# At3g53650 Histone H2B.8 in Arabidopsis thaliana

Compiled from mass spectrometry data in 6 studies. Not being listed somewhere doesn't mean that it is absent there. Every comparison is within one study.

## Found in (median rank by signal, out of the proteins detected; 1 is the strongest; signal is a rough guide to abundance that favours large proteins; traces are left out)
• root: rank 870 of 6100 (2 studies, 490 to 1300)
• whole plant: rank 3000 of 10000 (1 study)
• seed: rank 3200 of 7800 (1 study)

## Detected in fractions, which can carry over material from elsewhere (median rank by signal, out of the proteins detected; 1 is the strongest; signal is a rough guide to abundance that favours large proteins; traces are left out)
• inflorescence, nuclei-enriched extract: rank 590 of 3200 (1 study)
• seed, polysomes: rank 860 of 5300 (1 study)

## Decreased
• imbibed (48 h) vs freshly harvested seeds, polysomal fraction [seeds of Arabidopsis thaliana accession Col-0]: 3.8-fold (n=3)